Title: SCP2 – Sterol carrier protein 2, Bos taurus [P07857]

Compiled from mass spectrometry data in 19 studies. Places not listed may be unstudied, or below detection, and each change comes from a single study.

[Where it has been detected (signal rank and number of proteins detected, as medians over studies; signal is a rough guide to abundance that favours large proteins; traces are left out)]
kidney | #180 of 5200 (1 study)
arcuate nucleus | #350 of 4300 (1 study)
milk somatic cells | #210 of 1500 (1 study)
MDBK cells (Bos taurus with Caprine alphaherpesvirus 1) | #320 of 3100 (1 study)
MDBK cells | #410 of 3100 (1 study)
liver | #260 of 720 (1 study)
testis | #650 of 4400 (1 study)
blastocyst | #590 of 2200 (2 studies, 570 to 600)
myoblasts | #890 of 4800 (1 study)
rumen wall | #320 of 560 (1 study)
granulosa cells | #890 of 4100 (1 study)
corpus luteum | #700 of 1700 (1 study)
rumen epithelium | #970 of 3000 (1 study)
endometrial epithelial cells | #820 of 1700 (1 study)
anterior pituitary | #1300 of 3800 (1 study)
cerebral cortex | #820 of 1200 (1 study)
cumulus cells | #1200 of 2100 (1 study)
submandibular gland | #2000 of 3100 (1 study)

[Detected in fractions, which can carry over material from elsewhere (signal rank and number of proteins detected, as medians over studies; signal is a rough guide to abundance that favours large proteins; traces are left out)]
liver, membranes | #130 of 1000 (1 study)
rod outer segments, membranes | #460 of 2900 (1 study)

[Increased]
conventional differentiation medium vs undifferentiated myoblasts in myoblast medium, in primary bovine myoblast lines derived from skeletal muscle and expanded in culture: 2.1× (n=2)